## DCLK1 (Uncharacterized protein), Gallus gallus [A0A3Q2TXW7]

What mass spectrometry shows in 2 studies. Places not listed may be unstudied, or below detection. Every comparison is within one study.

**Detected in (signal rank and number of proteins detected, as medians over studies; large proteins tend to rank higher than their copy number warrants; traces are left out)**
- chondrogenic micromass culture  #2300 of 5900 (1 study)

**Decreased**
- day 15 vs day 1 of chondrogenic culture, in chondrogenic micromass cultures from chicken embryonic limb bud chondroprogenitor cells: 2.4× (n=3)

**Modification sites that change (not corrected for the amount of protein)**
- S302 phosphorylation (A0A3Q2TXW7): 4 h incubation at 37.8 °C vs diapause, in chicken embryos (blastoderm): 1.3× higher (n=3)
- S32 phosphorylation (A0A3Q2TXW7): 4 h incubation at 37.8 °C vs diapause, in chicken embryos (blastoderm): 1.3× lower (n=3)
- S352+S362 phosphorylation (A0A3Q2TXW7): 4 h incubation at 37.8 °C vs diapause, in chicken embryos (blastoderm): 1.3× higher (n=3)